# FGFR1OP2 (FGFR1 oncogene partner 2) in Sus scrofa

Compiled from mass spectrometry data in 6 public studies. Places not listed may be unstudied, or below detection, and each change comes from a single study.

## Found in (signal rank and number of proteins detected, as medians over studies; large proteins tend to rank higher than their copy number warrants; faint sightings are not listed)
  granulosa cells; #1400 of 4300 (1 study)
  peripheral blood mononuclear cells; #1600 of 2800 (1 study)
  jejunum; #2200 of 3500 (1 study)
  pancreatic ductal organoids; #3800 of 8300 (1 study)
  pancreas; #3800 of 6900 (1 study)
  longissimus dorsi muscle; #3400 of 5100 (1 study)